Title: Staphylococcus aureus SAOUHSC_02264, Accessory gene regulator protein C

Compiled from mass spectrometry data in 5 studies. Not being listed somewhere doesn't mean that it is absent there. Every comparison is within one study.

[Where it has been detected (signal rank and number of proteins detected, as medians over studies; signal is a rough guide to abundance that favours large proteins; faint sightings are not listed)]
- cultured cells [rank 1000 of 1600 (3 studies, 940 to 1100)]

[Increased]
- stp deletion vs wild type, in Staphylococcus aureus cultures exposed to acidic DMEM: 1.7-fold (n=4)

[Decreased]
- monensin-resistant mutant 2 vs susceptible parent strain, in Staphylococcus aureus USA300 JE2 strains grown in Mueller-Hinton broth: 1.8-fold (n=2)
- monensin-resistant mutant 3 vs susceptible parent strain, in Staphylococcus aureus USA300 JE2 strains grown in Mueller-Hinton broth: 2.2-fold (n=2)
- monensin-resistant mutant 4 vs susceptible parent strain, in Staphylococcus aureus USA300 JE2 strains grown in Mueller-Hinton broth: 1.5-fold (n=2)
- 3.13 µM I16 vs DMSO, stationary phase, in Staphylococcus aureus NCTC 8325 cultures in stationary growth phase: 1.8-fold (n=3)